Amoxicillin versus vehicle: polar metabolites in mouse proximal small intestine contents

C57BL/6 mice received amoxicillin or vehicle in drinking water for 24 hours, and luminal contents of the proximal small intestine were profiled by untargeted reversed-phase LC-MS/MS in positive ion mode. Amoxicillin is a beta-lactam antibiotic that inhibits bacterial cell-wall synthesis, so shifts in gut contents largely reflect loss or change of resident microbes.

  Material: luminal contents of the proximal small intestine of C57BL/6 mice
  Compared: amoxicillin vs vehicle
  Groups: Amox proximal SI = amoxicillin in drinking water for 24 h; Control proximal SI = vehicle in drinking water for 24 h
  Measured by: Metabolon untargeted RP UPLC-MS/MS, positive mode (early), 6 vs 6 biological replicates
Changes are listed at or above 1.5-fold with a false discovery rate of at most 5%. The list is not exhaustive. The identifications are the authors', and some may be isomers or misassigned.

Of 276 compounds tested, 2 were higher and 4 lower in “Amox proximal SI” than in “Control proximal SI”.

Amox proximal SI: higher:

| Metabolite | Fold |
| --- | --- |
| N-Acetylisoputreanine | 2-fold |
| N6-Carboxymethyllysine | 2-fold |

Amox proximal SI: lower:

| Compound | Fold |
| --- | --- |
| Nicotinic acid | 31-fold |
| Dipicolinic acid | 11-fold |
| Cytosine | 5.3-fold |
| 1-Methyladenine | 4.3-fold |

Nicotinic acid and dipicolinic acid, a component of bacterial spores, fall sharply, as do cytosine and 1-methyladenine, fitting a reduced bacterial load.